# Drosophila melanogaster Jumonji, AT rich interactive domain protein 2 (Jarid2)

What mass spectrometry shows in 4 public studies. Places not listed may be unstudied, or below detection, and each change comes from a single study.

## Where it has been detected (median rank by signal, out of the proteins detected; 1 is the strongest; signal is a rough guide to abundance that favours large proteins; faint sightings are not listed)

• prepupa | rank 2700 of 6900 (1 study)
• larva | rank 2800 of 5000 (1 study)
• head | rank 3600 of 5800 (2 studies, 2900 to 4200)

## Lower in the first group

• P. entomophila infection (16 h) vs uninfected — dissected guts of adult male Drosophila melanogaster — 1.8x (n=5)